# Mitochondrial phosphate carrier protein 3, mitochondrial (LOC107911250) in Gossypium hirsutum [A0A1U8JWF8]

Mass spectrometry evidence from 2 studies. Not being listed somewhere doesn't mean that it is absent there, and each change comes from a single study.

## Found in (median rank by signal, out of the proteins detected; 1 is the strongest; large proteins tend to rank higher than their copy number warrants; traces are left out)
mature pollen [#130 of 4400 (1 study)]
pollen [#230 of 810 (1 study)]
pollen, binucleate microspore stage [#660 of 4500 (1 study)]